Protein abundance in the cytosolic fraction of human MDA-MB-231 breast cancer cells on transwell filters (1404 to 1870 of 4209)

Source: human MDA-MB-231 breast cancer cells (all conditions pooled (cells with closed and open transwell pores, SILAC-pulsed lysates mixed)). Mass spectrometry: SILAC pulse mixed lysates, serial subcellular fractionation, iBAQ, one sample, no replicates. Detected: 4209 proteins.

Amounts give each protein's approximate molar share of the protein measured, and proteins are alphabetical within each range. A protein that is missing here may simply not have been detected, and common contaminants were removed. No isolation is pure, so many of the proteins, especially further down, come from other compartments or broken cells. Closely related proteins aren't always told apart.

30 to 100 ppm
Gene	Accession	Protein name
AAMDC	Q9H7C9	Mth938 domain-containing protein
ACY1	Q03154	Aminoacylase-1
AKT1S1	Q96B36	Proline-rich AKT1 substrate 1
AP2M1	Q96CW1	AP-2 complex subunit mu
AP3M1	Q9Y2T2	AP-3 complex subunit mu-1
ASL	P04424	Argininosuccinate lyase
ATE1	O95260	Arginyl-tRNA--protein transferase 1
ATP6V1E1	P36543	V-type proton ATPase subunit E 1
ATXN2L	Q8WWM7	Ataxin-2-like protein
BRK1	Q8WUW1	Protein BRICK1
BST2	Q10589	Bone marrow stromal antigen 2
C11orf68	Q9H3H3	UPF0696 protein C11orf68
CA13	Q8N1Q1	Carbonic anhydrase 13
CAMK2D	Q13557	Calcium/calmodulin-dependent protein kinase type II subunit delta
CCN1	O00622	CCN family member 1
CD63	P08962	CD63 antigen
CDK5	Q00535	Cyclin-dependent kinase 5
CLDN4	O14493	Claudin-4
CLIP1	P30622	CAP-Gly domain-containing linker protein 1
COPS5	Q92905	COP9 signalosome complex subunit 5
CRYZL1	O95825	Quinone oxidoreductase-like protein 1
CSK	P41240	Tyrosine-protein kinase CSK
CTH	P32929	Cystathionine gamma-lyase
DCTD	P32321	Deoxycytidylate deaminase
DCTPP1	Q9H773	dCTP pyrophosphatase 1
DDOST	P39656	Dolichyl-diphosphooligosaccharide--protein glycosyltransferase 48 kDa subunit
DIABLO	Q9NR28	Diablo IAP-binding mitochondrial protein
DYNC1LI2	O43237	Cytoplasmic dynein 1 light intermediate chain 2
EHD2	Q9NZN4	EH domain-containing protein 2
ERI3	O43414	ERI1 exoribonuclease 3
EXOSC7	Q15024	Exosome complex component RRP42
FLII	Q13045	Protein flightless-1 homolog
FNTB	P49356	Protein farnesyltransferase subunit beta
GLUL	P15104	Glutamine synthetase
GPX1	P07203	Glutathione peroxidase 1
GRWD1	Q9BQ67	Glutamate-rich WD repeat-containing protein 1
GTF2F1	P35269	General transcription factor IIF subunit 1
HDGFL2	Q7Z4V5	Hepatoma-derived growth factor-related protein 2
HMOX2	P30519	Heme oxygenase 2
HNRNPL	P14866	Heterogeneous nuclear ribonucleoprotein L
HNRNPUL1	Q9BUJ2	Heterogeneous nuclear ribonucleoprotein U-like protein 1
ICAM1	P05362	Intercellular adhesion molecule 1
IMPDH1	P20839	Inosine-5'-monophosphate dehydrogenase 1
LARP1	Q6PKG0	La-related protein 1
LPP	Q93052	Lipoma-preferred partner
LSM14A	Q8ND56	Protein LSM14 homolog A
MAPKAPK2	P49137	MAP kinase-activated protein kinase 2
MBOAT7	Q96N66	Membrane-bound acylglycerophosphatidylinositol O-acyltransferase MBOAT7
MCM4	P33991	DNA replication licensing factor MCM4
MCM5	P33992	DNA replication licensing factor MCM5
MEMO1	Q9Y316	Protein MEMO1
MT-CO2	P00403	Cytochrome c oxidase subunit 2
NCAPG	Q9BPX3	Condensin complex subunit 3
NIBAN1	Q9BZQ8	Protein Niban 1
NPM3	O75607	Nucleoplasmin-3
NRGN	Q92686	Neurogranin
NT5C2	P49902	Cytosolic purine 5'-nucleotidase
NUB1	Q9Y5A7	NEDD8 ultimate buster 1
NUCB2	P80303	Nucleobindin-2
NUP43	Q8NFH3	Nucleoporin Nup43
NUP62	P37198	Nuclear pore glycoprotein p62
OSTF1	Q92882	Osteoclast-stimulating factor 1
PBK	Q96KB5	Lymphokine-activated killer T-cell-originated protein kinase
PDE6D	O43924	Retinal rod rhodopsin-sensitive cGMP 3',5'-cyclic phosphodiesterase subunit delta
PGRMC2	O15173	Membrane-associated progesterone receptor component 2
PM20D2	Q8IYS1	Xaa-Arg dipeptidase
PPA2	Q9H2U2	Inorganic pyrophosphatase 2, mitochondrial
PPM1B	O75688	Protein phosphatase 1B
PPP2R5E	Q16537	Serine/threonine-protein phosphatase 2A 56 kDa regulatory subunit epsilon isoform
PRKAG1	P54619	5'-AMP-activated protein kinase subunit gamma-1
PRPSAP2	O60256	Phosphoribosyl pyrophosphate synthase-associated protein 2
PSIP1	O75475	PC4 and SFRS1-interacting protein
PSMG4	Q5JS54	Proteasome assembly chaperone 4
PTPN1	P18031	Tyrosine-protein phosphatase non-receptor type 1
PURB	Q96QR8	Transcriptional regulator protein Pur-beta
RABGGTA	Q92696	Geranylgeranyl transferase type-2 subunit alpha
ROCK2	O75116	Rho-associated protein kinase 2
RSU1	Q15404	Ras suppressor protein 1
RUFY1	Q96T51	RUN and FYVE domain-containing protein 1
RWDD1	Q9H446	RWD domain-containing protein 1
S100A3	P33764	Protein S100-A3
SEC22B	O75396	Vesicle-trafficking protein SEC22b
SEC24C	P53992	Protein transport protein Sec24C
SEC62	Q99442	Translocation protein SEC62
SEPHS1	P49903	Selenide, water dikinase 1
SERPINE1	P05121	Plasminogen activator inhibitor 1
SF1	Q15637	Splicing factor 1
SF3B2	Q13435	Splicing factor 3B subunit 2
SLC29A1	Q99808	Equilibrative nucleoside transporter 1
STAU1	O95793	Double-stranded RNA-binding protein Staufen homolog 1
SYAP1	Q96A49	Synapse-associated protein 1
TBCC	Q15814	Tubulin-specific chaperone C
TBCE	Q15813	Tubulin-specific chaperone E
TIAL1	Q01085	Nucleolysin TIAR
TMED2	Q15363	Transmembrane emp24 domain-containing protein 2
TPM2	P07951	Tropomyosin beta chain
UBLCP1	Q8WVY7	Ubiquitin-like domain-containing CTD phosphatase 1
UBXN7	O94888	UBX domain-containing protein 7
XPOT	O43592	Exportin-T

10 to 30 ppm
Gene name	Accession	Protein
AARSD1	Q9BTE6	Alanyl-tRNA editing protein Aarsd1
AASDHPPT	Q9NRN7	L-aminoadipate-semialdehyde dehydrogenase-phosphopantetheinyl transferase
ABCF3	Q9NUQ8	ATP-binding cassette sub-family F member 3
ABR	Q12979	Active breakpoint cluster region-related protein
ACBD6	Q9BR61	Acyl-CoA-binding domain-containing protein 6
ACO2	Q99798	Aconitate hydratase, mitochondrial
ACSL4	O60488	Long-chain-fatty-acid--CoA ligase 4
ACSS2	Q9NR19	Acetyl-coenzyme A synthetase, cytoplasmic
ACYP1	P07311	Acylphosphatase-1
ADD1	P35611	Alpha-adducin
AGPS	O00116	Alkyldihydroxyacetonephosphate synthase, peroxisomal
AGTRAP	Q6RW13	Type-1 angiotensin II receptor-associated protein
AK6	Q9Y3D8	Adenylate kinase isoenzyme 6
AKR1C1/AKR1C2	Q04828	Aldo-keto reductase family 1 member C1
AKT1	P31749	RAC-alpha serine/threonine-protein kinase
ALCAM	Q13740	CD166 antigen
AMPD2	Q01433	AMP deaminase 2
AP1B1	Q10567	AP-1 complex subunit beta-1
AP1G1	O43747	AP-1 complex subunit gamma-1
AP2A1	O95782	AP-2 complex subunit alpha-1
AP3S1	Q92572	AP-3 complex subunit sigma-1
API5	Q9BZZ5	Apoptosis inhibitor 5
APIP	Q96GX9	Methylthioribulose-1-phosphate dehydratase
APPL1	Q9UKG1	DCC-interacting protein 13-alpha
ARFGAP1	Q8N6T3	ADP-ribosylation factor GTPase-activating protein 1
ARHGAP18	Q8N392	Rho GTPase-activating protein 18
ARHGEF2	Q92974	Rho guanine nucleotide exchange factor 2
ARL6IP4	Q66PJ3	ADP-ribosylation factor-like protein 6-interacting protein 4
ARL6IP5	O75915	PRA1 family protein 3
ASH1L	Q9NR48	Histone-lysine N-methyltransferase ASH1L
ATOX1	O00244	Copper transport protein ATOX1
ATP5MK	Q96IX5	ATP synthase F(0) complex subunit k, mitochondrial
ATP5PB	P24539	ATP synthase peripheral stalk subunit b, mitochondrial
ATP6V1D	Q9Y5K8	V-type proton ATPase subunit D
ATP6V1F	Q16864	V-type proton ATPase subunit F
BABAM2	Q9NXR7	BRISC and BRCA1-A complex member 2
BCAT1	P54687	Branched-chain-amino-acid aminotransferase, cytosolic
BRCC3	P46736	Lys-63-specific deubiquitinase BRCC36
BYSL	Q13895	Bystin
C12orf57	Q99622	Protein C10
CAMK1	Q14012	Calcium/calmodulin-dependent protein kinase type 1
CASP3	P42574	Caspase-3
CASP6	P55212	Caspase-6
CASP7	P55210	Caspase-7
CAV2	P51636	Caveolin-2
CBX1	P83916	Chromobox protein homolog 1
CCDC9	Q9Y3X0	Coiled-coil domain-containing protein 9
CDK2	P24941	Cyclin-dependent kinase 2
CEP170	Q5SW79	Centrosomal protein of 170 kDa
CERS2	Q96G23	Ceramide synthase 2
CETN2/CETN1	P41208	Centrin-2
CHAC2	Q8WUX2	Glutathione-specific gamma-glutamylcyclotransferase 2
CHMP2A	O43633	Charged multivesicular body protein 2a
CHMP6	Q96FZ7	Charged multivesicular body protein 6
CHRAC1	Q9NRG0	Chromatin accessibility complex protein 1
CKAP5	Q14008	Cytoskeleton-associated protein 5
CLINT1	Q14677	Clathrin interactor 1
CLUH	O75153	Clustered mitochondria protein homolog
CMIP	Q8IY22	C-Maf-inducing protein
CNPY2	Q9Y2B0	Protein canopy homolog 2
CNPY3	Q9BT09	Protein canopy homolog 3
COLGALT1	Q8NBJ5	Procollagen galactosyltransferase 1
COMMD3	Q9UBI1	COMM domain-containing protein 3
COMMD4	Q9H0A8	COMM domain-containing protein 4
COMT	P21964	Catechol O-methyltransferase
COPRS	Q9NQ92	Coordinator of PRMT5 and differentiation stimulator
COPS7B	Q9H9Q2	COP9 signalosome complex subunit 7b
CORO7	P57737	Coronin-7
CPSF6	Q16630	Cleavage and polyadenylation specificity factor subunit 6
CRLF3	Q8IUI8	Cytokine receptor-like factor 3
CRYZ	Q08257	Quinone oxidoreductase
CSNK2A2	P19784	Casein kinase II subunit alpha'
CST3	P01034	Cystatin-C
CTBP2	P56545	C-terminal-binding protein 2
CTSA	P10619	Lysosomal protective protein
CTSZ	Q9UBR2	Cathepsin Z
CWC15	Q9P013	Spliceosome-associated protein CWC15 homolog
CYB5A	P00167	Cytochrome b5
CYB5R3	P00387	NADH-cytochrome b5 reductase 3
DCK	P27707	Deoxycytidine kinase
DCTN6	O00399	Dynactin subunit 6
DCUN1D1	Q96GG9	DCN1-like protein 1
DDX17	Q92841	Probable ATP-dependent RNA helicase DDX17
DDX19B	Q9UMR2	ATP-dependent RNA helicase DDX19B
DDX21	Q9NR30	Nucleolar RNA helicase 2
DDX39A	O00148	ATP-dependent RNA helicase DDX39A
DHCR7	Q9UBM7	7-dehydrocholesterol reductase
DHFR	P00374	Dihydrofolate reductase
DNAJC2	Q99543	DnaJ homolog subfamily C member 2
DNAJC5	Q9H3Z4	DnaJ homolog subfamily C member 5
DPH5	Q9H2P9	Diphthine methyl ester synthase
DPM3	Q9P2X0	Dolichol-phosphate mannosyltransferase subunit 3
DYNLL2	Q96FJ2	Dynein light chain 2, cytoplasmic
DYNLT3	P51808	Dynein light chain Tctex-type 3
E9PLQ8	E9PLQ8	
ECHDC1	Q9NTX5	Ethylmalonyl-CoA decarboxylase
EGFR	P00533	Epidermal growth factor receptor
EIF2B2	P49770	Translation initiation factor eIF2B subunit beta
EIPR1	Q53HC9	EARP and GARP complex-interacting protein 1
ELAC2	Q9BQ52	Zinc phosphodiesterase ELAC protein 2
ELOVL1	Q9BW60	Very long chain fatty acid elongase 1
ELP1	O95163	Elongator complex protein 1
EMD	P50402	Emerin
EML4	Q9HC35	Echinoderm microtubule-associated protein-like 4
EPHX1	P07099	Epoxide hydrolase 1
EPN1	Q9Y6I3	Epsin-1
EPS15	P42566	Epidermal growth factor receptor substrate 15
EPS15L1	Q9UBC2	Epidermal growth factor receptor substrate 15-like 1
ERLIN1	O75477	Erlin-1
ETFB	P38117	Electron transfer flavoprotein subunit beta
EXOSC3	Q9NQT5	Exosome complex component RRP40
F10	P00742	Coagulation factor X
FAM136A	Q96C01	Protein FAM136A
FAM98A	Q8NCA5	Protein FAM98A
FBL	P22087	rRNA 2'-O-methyltransferase fibrillarin
FHL2	Q14192	Four and a half LIM domains protein 2
FLOT1	O75955	Flotillin-1
FLOT2	Q14254	Flotillin-2
FOSL1	P15407	Fos-related antigen 1
FRMD4B	Q9Y2L6	FERM domain-containing protein 4B
FTL	P02792	Ferritin light chain
FUBP1	Q96AE4	Far upstream element-binding protein 1
FXR2	P51116	RNA-binding protein FXR2
GALM	Q96C23	Galactose mutarotase
GALT	P07902	Galactose-1-phosphate uridylyltransferase
GCA	P28676	Grancalcin
GFPT2	O94808	Glutamine--fructose-6-phosphate aminotransferase [isomerizing] 2
GLMN	Q92990	Glomulin
GMPPA	Q96IJ6	Mannose-1-phosphate guanylyltransferase regulatory subunit alpha
GNA11	P29992	Guanine nucleotide-binding protein subunit alpha-11
GNAI3	P08754	Guanine nucleotide-binding protein G(i) subunit alpha-3
GNL1	P36915	Guanine nucleotide-binding protein-like 1
GNS	P15586	N-acetylglucosamine-6-sulfatase
GON7	Q9BXV9	EKC/KEOPS complex subunit GON7
GPALPP1	Q8IXQ4	GPALPP motifs-containing protein 1
GSDMD	P57764	Gasdermin-D
GSDME	O60443	Gasdermin-E
GSK3A	P49840	Glycogen synthase kinase-3 alpha
GSTM2	P28161	Glutathione S-transferase Mu 2
GTF2F2	P13984	General transcription factor IIF subunit 2
GTPBP1	O00178	GTP-binding protein 1
H3BN98	H3BN98	40S ribosomal protein S15a
HADHA	P40939	Trifunctional enzyme subunit alpha, mitochondrial
HBS1L	Q9Y450	HBS1-like protein
HDAC6	Q9UBN7	Protein deacetylase HDAC6
HDDC2	Q7Z4H3	5'-deoxynucleotidase HDDC2
HIF1AN	Q9NWT6	Hypoxia-inducible factor 1-alpha inhibitor
HLA-C	P10321	HLA class I histocompatibility antigen, C alpha chain
HM13	Q8TCT9	Signal peptide peptidase
HMGCS1	Q01581	Hydroxymethylglutaryl-CoA synthase, cytoplasmic
HNMT	P50135	Histamine N-methyltransferase
HNRNPUL2	Q1KMD3	Heterogeneous nuclear ribonucleoprotein U-like protein 2
HS1BP3	Q53T59	HCLS1-binding protein 3
HSD17B10	Q99714	3-hydroxyacyl-CoA dehydrogenase type-2
IER3IP1	Q9Y5U9	Immediate early response 3-interacting protein 1
IFIT2	P09913	Interferon-induced protein with tetratricopeptide repeats 2
IFIT5	Q13325	Interferon-induced protein with tetratricopeptide repeats 5
IKBKG	Q9Y6K9	NF-kappa-B essential modulator
ILK	Q13418	Scaffold protein ILK
IMMT	Q16891	MICOS complex subunit MIC60
INPP5F	Q9Y2H2	Phosphatidylinositide phosphatase SAC2
IQGAP3	Q86VI3	Ras GTPase-activating-like protein IQGAP3
IRGQ	Q8WZA9	Immunity-related GTPase family Q protein
ITGA2	P17301	Integrin alpha-2
KCTD3	Q9Y597	BTB/POZ domain-containing protein KCTD3
KIF1B	O60333	Kinesin-like protein KIF1B
KIF2A	O00139	Kinesin-like protein KIF2A
KTN1	Q86UP2	Kinectin
KYAT3	Q6YP21	Kynurenine--oxoglutarate transaminase 3
LAGE3	Q14657	EKC/KEOPS complex subunit LAGE3
LAMP2	P13473	Lysosome-associated membrane glycoprotein 2
LANCL1	O43813	Glutathione S-transferase LANCL1
LANCL2	Q9NS86	LanC-like protein 2
LBR	Q14739	Delta(14)-sterol reductase LBR
LGALS3BP	Q08380	Galectin-3-binding protein
LIG3	P49916	DNA ligase 3
LIMA1	Q9UHB6	LIM domain and actin-binding protein 1
LIMS2	Q7Z4I7	LIM and senescent cell antigen-like-containing domain protein 2
LMAN1	P49257	Protein ERGIC-53
LONP1	P36776	Lon protease homolog, mitochondrial
LRRFIP2	Q9Y608	Leucine-rich repeat flightless-interacting protein 2
LSM1	O15116	U6 snRNA-associated Sm-like protein LSm1
LSM12	Q3MHD2	Protein LSM12
LUC7L	Q9NQ29	Putative RNA-binding protein Luc7-like 1
LXN	Q9BS40	Latexin
LYAR	Q9NX58	Cell growth-regulating nucleolar protein
MAP1S	Q66K74	Microtubule-associated protein 1S
MAP2K3	P46734	Dual specificity mitogen-activated protein kinase kinase 3
MAP4K4	O95819	Mitogen-activated protein kinase kinase kinase kinase 4
MAPK3	P27361	Mitogen-activated protein kinase 3
MATR3	P43243	Matrin-3
ME1	P48163	NADP-dependent malic enzyme
MEAK7	Q6P9B6	MTOR-associated protein MEAK7
METAP1	P53582	Methionine aminopeptidase 1
METTL26	Q96S19	Methyltransferase-like 26
Mgu	P10746	Uroporphyrinogen-III synthase
MMS19	Q96T76	MMS19 nucleotide excision repair protein homolog
MOB2	Q70IA6	MOB kinase activator 2
MOB4	Q9Y3A3	MOB-like protein phocein
MPP1	Q00013	55 kDa erythrocyte membrane protein
MSRA	Q9UJ68	Mitochondrial peptide methionine sulfoxide reductase
MTDH	Q86UE4	Protein LYRIC
MYO9B	Q13459	Unconventional myosin-IXb
NAPG	Q99747	Gamma-soluble NSF attachment protein
NCEH1	Q6PIU2	Neutral cholesterol ester hydrolase 1
NECAP2	Q9NVZ3	Adaptin ear-binding coat-associated protein 2
NEMF	O60524	Ribosome quality control complex subunit NEMF
NENF	Q9UMX5	Neudesin
NHERF2	Q15599	Na(+)/H(+) exchange regulatory cofactor NHE-RF2
NMT2	O60551	Glycylpeptide N-tetradecanoyltransferase 2
NRAS	P01111	GTPase NRas
NSF	P46459	Vesicle-fusing ATPase
NT5DC1	Q5TFE4	5'-nucleotidase domain-containing protein 1
NUBP2	Q9Y5Y2	Cytosolic Fe-S cluster assembly factor NUBP2
NUDCD3	Q8IVD9	NudC domain-containing protein 3
NUDT15	Q9NV35	Nucleotide triphosphate diphosphatase NUDT15
NUDT21	O43809	Cleavage and polyadenylation specificity factor subunit 5
OGA	O60502	Protein O-GlcNAcase
OSGEP	Q9NPF4	tRNA N6-adenosine threonylcarbamoyltransferase
OTUD6B	Q8N6M0	Deubiquitinase OTUD6B
PALLD	Q8WX93	Palladin
PAPSS1	O43252	Bifunctional 3'-phosphoadenosine 5'-phosphosulfate synthase 1
PC	P11498	Pyruvate carboxylase, mitochondrial
PDCD4	Q53EL6	Programmed cell death protein 4
PDHB	P11177	Pyruvate dehydrogenase E1 component subunit beta, mitochondrial
PDZD11	Q5EBL8	PDZ domain-containing protein 11
PEG10	Q86TG7	Retrotransposon-derived protein PEG10
PICALM	Q13492	Phosphatidylinositol-binding clathrin assembly protein
PIP4K2A	P48426	Phosphatidylinositol 5-phosphate 4-kinase type-2 alpha
PITPNA	Q00169	Phosphatidylinositol transfer protein alpha isoform
PLCB3	Q01970	1-phosphatidylinositol 4,5-bisphosphate phosphodiesterase beta-3
PLCG1	P19174	1-phosphatidylinositol 4,5-bisphosphate phosphodiesterase gamma-1
PLD3	Q8IV08	5'-3' exonuclease PLD3
PLPBP	O94903	Pyridoxal phosphate homeostasis protein
PLS1	Q14651	Plastin-1
POLE4	Q9NR33	DNA polymerase epsilon subunit 4
POLR2C	P19387	DNA-directed RNA polymerase II subunit RPB3
POLR2E	P19388	DNA-directed RNA polymerases I, II, and III subunit RPABC1
POTEE/POTEF/POTEI	Q6S8J3	POTE ankyrin domain family member E
PPIL3	Q9H2H8	Peptidyl-prolyl cis-trans isomerase-like 3
PPP1R8	Q12972	Nuclear inhibitor of protein phosphatase 1
PPP2CB	P62714	Serine/threonine-protein phosphatase 2A catalytic subunit beta isoform
PPP4R2	Q9NY27	Serine/threonine-protein phosphatase 4 regulatory subunit 2
PPP4R3B	Q5MIZ7	Serine/threonine-protein phosphatase 4 regulatory subunit 3B
PRKCD	Q05655	Protein kinase C delta type
PRKCI	P41743	Protein kinase C iota type
PRKDC	P78527	DNA-dependent protein kinase catalytic subunit
PRPF31	Q8WWY3	U4/U6 small nuclear ribonucleoprotein Prp31
PRTFDC1	Q9NRG1	Phosphoribosyltransferase domain-containing protein 1
PSME3IP1	Q9GZU8	PSME3-interacting protein
PTER	Q96BW5	N-acetyltaurine hydrolase
PTGR2	Q8N8N7	Prostaglandin reductase 2
PTPN12	Q05209	Tyrosine-protein phosphatase non-receptor type 12
PYCR1	P32322	Pyrroline-5-carboxylate reductase 1, mitochondrial
QTRT1	Q9BXR0	Queuine tRNA-ribosyltransferase catalytic subunit 1
QTRT2	Q9H974	Queuine tRNA-ribosyltransferase accessory subunit 2
RABEP2	Q9H5N1	Rab GTPase-binding effector protein 2
RABGAP1	Q9Y3P9	Rab GTPase-activating protein 1
RALY	Q9UKM9	RNA-binding protein Raly
RANBP3	Q9H6Z4	Ran-binding protein 3
RASA1	P20936	Ras GTPase-activating protein 1
RBM12	Q9NTZ6	RNA-binding protein 12
RBM39	Q14498	RNA-binding protein 39
RBM6	P78332	RNA-binding protein 6
RBMS2	Q15434	RNA-binding motif, single-stranded-interacting protein 2
RCC1	P18754	Regulator of chromosome condensation
RER1	O15258	Protein RER1
RFC2	P35250	Replication factor C subunit 2
RHOG	P84095	Rho-related GTP-binding protein RhoG
RIPK1	Q13546	Receptor-interacting serine/threonine-protein kinase 1
RNF114	Q9Y508	E3 ubiquitin-protein ligase RNF114
RNF126	Q9BV68	E3 ubiquitin-protein ligase RNF126
RNF7	Q9UBF6	RING-box protein 2
RPS6KA3	P51812	Ribosomal protein S6 kinase alpha-3
RRAD	P55042	GTP-binding protein RAD
RRAGC/RRAGD	Q9HB90	Ras-related GTP-binding protein C
RRAS	P10301	Ras-related protein R-Ras
RRAS2	P62070	Ras-related protein R-Ras2
SAAL1	Q96ER3	Protein SAAL1
SAFB	Q15424	Scaffold attachment factor B1
SCRN2	Q96FV2	Secernin-2
SDHA	P31040	Succinate dehydrogenase [ubiquinone] flavoprotein subunit, mitochondrial
SDSL	Q96GA7	Serine dehydratase-like
SEC23B	Q15437	Protein transport protein Sec23B
SEC24D	O94855	Protein transport protein Sec24D
SEC61A1	P61619	Protein transport protein Sec61 subunit alpha isoform 1
SERPINB8	P50452	Serpin B8
SF3A1	Q15459	Splicing factor 3A subunit 1
SF3B3	Q15393	Splicing factor 3B subunit 3
SF3B6	Q9Y3B4	Splicing factor 3B subunit 6
SFT2D1	Q8WV19	Vesicle transport protein SFT2A
SHTN1	A0MZ66	Shootin-1
SLC25A24	Q6NUK1	Mitochondrial adenyl nucleotide antiporter SLC25A24
SLC25A6	P12236	ADP/ATP translocase 3
SLC30A7	Q8NEW0	Zinc transporter 7
SLIRP	Q9GZT3	SRA stem-loop-interacting RNA-binding protein, mitochondrial
SMAD3	P84022	Mothers against decapentaplegic homolog 3
SMC1A	Q14683	Structural maintenance of chromosomes protein 1A
SNRPB	P14678	Small nuclear ribonucleoprotein-associated proteins B and B'
SNRPE	P62304	Small nuclear ribonucleoprotein E
SNX5	Q9Y5X3	Sorting nexin-5
SPAG7	O75391	Sperm-associated antigen 7
SPATS2L	Q9NUQ6	SPATS2-like protein
SRA1	Q9HD15	Steroid receptor RNA activator 1
SRPRB	Q9Y5M8	Signal recognition particle receptor subunit beta
SRRT	Q9BXP5	Serrate RNA effector molecule homolog
SRSF11	Q05519	Serine/arginine-rich splicing factor 11
SSU72	Q9NP77	RNA polymerase II subunit A C-terminal domain phosphatase SSU72
STAMBP	O95630	STAM-binding protein
STK39	Q9UEW8	STE20/SPS1-related proline-alanine-rich protein kinase
STN1	Q9H668	CST complex subunit STN1
STOML2	Q9UJZ1	Stomatin-like protein 2, mitochondrial
STX7	O15400	Syntaxin-7
SUMO3	P55854	Small ubiquitin-related modifier 3
SZRD1	Q7Z422	SUZ RNA-binding domain-containing
TARDBP	Q13148	TAR DNA-binding protein 43
TBC1D2	Q9BYX2	TBC1 domain family member 2A
THBS1	P07996	Thrombospondin-1
THUMPD1	Q9NXG2	THUMP domain-containing protein 1
THUMPD3	Q9BV44	tRNA (guanine(6)-N(2))-methyltransferase THUMP3
THYN1	Q9P016	Thymocyte nuclear protein 1
TMA16	Q96EY4	Translation machinery-associated protein 16
TMED5	Q9Y3A6	Transmembrane emp24 domain-containing protein 5
TMEM43	Q9BTV4	Transmembrane protein 43
TNKS1BP1	Q9C0C2	182 kDa tankyrase-1-binding protein
TOLLIP	Q9H0E2	Toll-interacting protein
TOMM22	Q9NS69	Mitochondrial import receptor subunit TOM22 homolog
TOMM40	O96008	Mitochondrial import receptor subunit TOM40 homolog
TOMM6	Q96B49	Mitochondrial import receptor subunit TOM6 homolog
TOP1	P11387	DNA topoisomerase 1
TP53	P04637	Cellular tumor antigen p53
TPP1	O14773	Tripeptidyl-peptidase 1
TPP2	P29144	Tripeptidyl-peptidase 2
TRAPPC5	Q8IUR0	Trafficking protein particle complex subunit 5
TRIP6	Q15654	Thyroid receptor-interacting protein 6
TSC22D1	Q15714	TSC22 domain family protein 1
TSNAX	Q99598	Translin-associated protein X
TSR1	Q2NL82	Pre-rRNA-processing protein TSR1 homolog
TSTD1	Q8NFU3	Thiosulfate:glutathione sulfurtransferase
TUBB1	Q9H4B7	Tubulin beta-1 chain
TUBB3	Q13509	Tubulin beta-3 chain
UAP1L1	Q3KQV9	UDP-N-acetylhexosamine pyrophosphorylase-like protein 1
UBAP2	Q5T6F2	Ubiquitin-associated protein 2
UBE2C	O00762	Ubiquitin-conjugating enzyme E2 C
UBE2E2	Q96LR5	Ubiquitin-conjugating enzyme E2 E2
UBE2G1	P62253	Ubiquitin-conjugating enzyme E2 G1
UBE2S	Q16763	Ubiquitin-conjugating enzyme E2 S
UBE2T	Q9NPD8	Ubiquitin-conjugating enzyme E2 T
UBE3A	Q05086	Ubiquitin-protein ligase E3A
UBQLN4	Q9NRR5	Ubiquilin-4
UEVLD	Q8IX04	Ubiquitin-conjugating enzyme E2 variant 3
UFM1	P61960	Ubiquitin-fold modifier 1
UNC13D	Q70J99	Protein unc-13 homolog D
UNC45A	Q9H3U1	Protein unc-45 homolog A
UPP1	Q16831	Uridine phosphorylase 1
UQCR10	Q9UDW1	Cytochrome b-c1 complex subunit 9
UQCRC1	P31930	Cytochrome b-c1 complex subunit 1, mitochondrial
UQCRFS1	P47985	Cytochrome b-c1 complex subunit Rieske, mitochondrial
UQCRH	P07919	Cytochrome b-c1 complex subunit 6, mitochondrial
VPS25	Q9BRG1	Vacuolar protein-sorting-associated protein 25
VPS37B	Q9H9H4	Vacuolar protein sorting-associated protein 37B
WDR44	Q5JSH3	WD repeat-containing protein 44
XPO5	Q9HAV4	Exportin-5
YIPF5	Q969M3	Protein YIPF5
YTHDF2	Q9Y5A9	YTH domain-containing family protein 2
ZC3HAV1L	Q96H79	Zinc finger CCCH-type antiviral protein 1-like
ZFAND1	Q8TCF1	AN1-type zinc finger protein 1
ZNF428	Q96B54	Zinc finger protein 428